RPL18 – Large ribosomal subunit protein eL18, Bos taurus [Q5E973]

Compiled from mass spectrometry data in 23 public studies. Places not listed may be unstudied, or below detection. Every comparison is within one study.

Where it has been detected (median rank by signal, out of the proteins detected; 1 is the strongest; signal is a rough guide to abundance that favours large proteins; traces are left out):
- myoblasts: rank 110 of 4800 (1 study)
- cumulus cells: rank 110 of 2100 (1 study)
- submandibular gland: rank 150 of 3100 (1 study)
- granulosa cells: rank 250 of 4100 (1 study)
- blastocyst: rank 230 of 2200 (2 studies, 140 to 330)
- endometrial epithelial cells: rank 240 of 1700 (1 study)
- anterior pituitary: rank 460 of 3800 (1 study)
- 8-12 cell embryo: rank 360 of 1600 (1 study)
- milk somatic cells: rank 370 of 1500 (1 study)
- 4-6 cell embryo: rank 420 of 1600 (1 study)
- kidney: rank 940 of 5200 (1 study)
- embryo: rank 580 of 1700 (1 study)
- oocytes: rank 460 of 840 (1 study)
- testis: rank 1100 of 4400 (1 study)
- MDBK cells: rank 1100 of 3100 (1 study)
- rumen epithelium: rank 1000 of 3000 (1 study)
- MDBK cells (Bos taurus with Caprine alphaherpesvirus 1): rank 1200 of 3100 (1 study)
- sperm: rank 1300 of 2500 (1 study)
- arcuate nucleus: rank 2600 of 4300 (1 study)

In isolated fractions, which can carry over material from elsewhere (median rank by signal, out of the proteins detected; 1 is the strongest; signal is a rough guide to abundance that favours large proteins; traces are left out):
- uterine fluid, extracellular vesicles: rank 140 of 1600 (2 studies, 130 to 160)
- heart, mitochondria: rank 340 of 3500 (1 study)

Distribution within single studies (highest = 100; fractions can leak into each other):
- ovarian cortex decellularized extracellular matrix 100, oviduct decellularized extracellular matrix 59, ovarian medulla decellularized extracellular matrix 37, endometrium decellularized extracellular matrix 24

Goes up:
- estrous cycle day 3-4 vs day 1-2 [corpus luteum of German Fleckvieh dairy cows]: 1.7× (n=8)

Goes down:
- conventional differentiation medium vs undifferentiated myoblasts in myoblast medium [primary bovine myoblast lines derived from skeletal muscle and expanded in culture]: 1.6× (n=2)

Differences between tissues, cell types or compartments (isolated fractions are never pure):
- endometrium vs oviduct [Bos taurus decellularized extracellular matrix]: 2.3× lower (n=10)
- outer cortex region 1 vs outer cortex region 2 [insoluble fraction of lens cortex fiber cells from bovine lenses]: 2.4× higher (n=4)
- ovarian cortex vs ovarian medulla [Bos taurus decellularized extracellular matrix]: 2.8× higher (n=10)